**argS Arginine--tRNA ligase, Proteus mirabilis**

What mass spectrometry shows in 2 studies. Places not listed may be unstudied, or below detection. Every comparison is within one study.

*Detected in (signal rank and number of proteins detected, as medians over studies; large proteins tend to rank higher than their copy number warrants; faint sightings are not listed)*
cultured cells  rank 190 of 1700 (1 study)
biofilm (Proteus mirabilis with Escherichia coli)  rank 760 of 5300 (1 study)
biofilm (Proteus mirabilis with Escherichia coli with Enterococcus faecalis)  rank 800 of 5700 (1 study)
biofilm (Proteus mirabilis with Enterococcus faecalis)  rank 810 of 5000 (1 study)